**THO complex subunit 4 (ALYREF), Bos taurus**

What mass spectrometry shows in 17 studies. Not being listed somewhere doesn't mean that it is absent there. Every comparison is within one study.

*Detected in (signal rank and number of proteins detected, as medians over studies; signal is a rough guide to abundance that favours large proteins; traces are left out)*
• testis | #310 of 4400 (1 study)
• endometrial epithelial cells | #200 of 1700 (1 study)
• granulosa cells | #390 of 4100 (1 study)
• cumulus cells | #350 of 2100 (1 study)
• MDBK cells (Bos taurus with Caprine alphaherpesvirus 1) | #710 of 3100 (1 study)
• soft palate epithelial cells (Bos taurus with Foot-and-mouth disease virus) | #650 of 2400 (1 study)
• MDBK cells | #770 of 3100 (1 study)
• blastocyst | #720 of 2200 (2 studies, 630 to 810)
• oocytes | #380 of 560 (1 study)
• anterior pituitary | #1100 of 3800 (1 study)
• arcuate nucleus | #1200 of 4300 (1 study)
• peripheral blood lymphocytes | #860 of 1900 (1 study)
• corpus luteum | #920 of 1700 (1 study)
• myoblasts | #1600 of 4800 (1 study)
• rumen epithelium | #1300 of 3000 (1 study)
• kidney | #2100 of 5200 (1 study)

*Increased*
• blastocyst vs 8-12 cell stage, in pools of 4 in vivo-developed embryos from Holstein donor cows: 2.6x (n=4)